== Serum proteins in dairy cows with clinical mastitis compared with healthy cows (Bos taurus) ==

Blood serum was taken from dairy cows with naturally occurring clinical mastitis and from healthy cows. The mastitic cows had visible milk changes, udder inflammation and signs of general illness such as fever and poor appetite. Healthy cows had low somatic cell counts and a negative mastitis test. Proteins were compared by TMT labelling against a pooled serum standard.

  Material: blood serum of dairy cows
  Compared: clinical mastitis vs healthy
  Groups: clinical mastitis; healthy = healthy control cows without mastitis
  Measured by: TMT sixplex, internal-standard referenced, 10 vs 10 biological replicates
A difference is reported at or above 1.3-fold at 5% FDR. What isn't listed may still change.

Of 213 proteins compared, 8 were higher and 3 lower in “clinical mastitis” than in “healthy”.

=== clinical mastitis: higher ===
Id,Description,Fold change,Same direction in
HP,Haptoglobin,3.2x,9/10
1387253120,serum amyloid A protein isoform X1,3.1x,9/10
89611,Ig gamma-2 chain C region (clone 32.2) - bovine (fragment),2x,9/10
98991290,"immunoglobulin mu heavy chain variable region, partial",1.8x,6/6
1059270816,"Chain H, Fab F08_B11 heavy chain",1.8x,7/8
509264677,"immunoglobulin gamma heavy chain variable region, partial",1.8x,9/10
1059270845,"Chain H, bovine Fab A01 heavy chain",1.7x,10/10
509264755,"immunoglobulin epsilon heavy chain variable region, partial",1.6x,7/8

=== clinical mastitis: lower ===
Gene,Protein name,Fold change,Same direction in
SERPINC1,TPA: antithrombin-III precursor,1.4x,10/10
CLU,glycoprotein III precursor,1.4x,10/10
SERPINF1,pigment epithelium-derived factor precursor,1.3x,10/10

Haptoglobin and serum amyloid A lead the increases; they are the main acute-phase proteins in cattle and are made by the liver during systemic inflammation. Immunoglobulin heavy-chain entries, many of them partial sequences, are also higher. Antithrombin-III and clusterin are lower.